Mus musculus Cnr2 Cannabinoid receptor 2

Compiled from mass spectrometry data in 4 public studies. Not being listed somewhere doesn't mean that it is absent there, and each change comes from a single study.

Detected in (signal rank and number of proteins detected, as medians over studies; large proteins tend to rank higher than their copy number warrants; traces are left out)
• marginal zone B cells  rank 3300 of 4900 (1 study)
• splenic marginal zone B cells  rank 3300 of 4900 (1 study)
• liver sinusoidal endothelial cells  rank 4100 of 6500 (1 study)

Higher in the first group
• CD19+ B cells sorted from lymph nodes of adult C57BL/6 mice | LPS and IL-4 (24 h) vs naive | 2-fold (n=3)
• B cells purified from lymph nodes of adult C57BL/6 mice | anti-CD40 (40 h) vs naive | 2.6-fold (n=3)
• B cells purified from lymph nodes of adult C57BL/6 mice | anti-CD40 + IL-4 (40 h) vs naive | 2.6-fold (n=3)

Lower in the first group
• B cells purified from lymph nodes of adult C57BL/6 mice | anti-IgM (40 h) vs naive | quantified only in naive (n=3)

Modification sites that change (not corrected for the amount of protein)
• T338 phosphorylation (P47936): mouse Ba/F3 pro-B cells expressing JAK2 | JAK2 V617F vs wild-type JAK2, both untreated | 1.8-fold lower (n=4)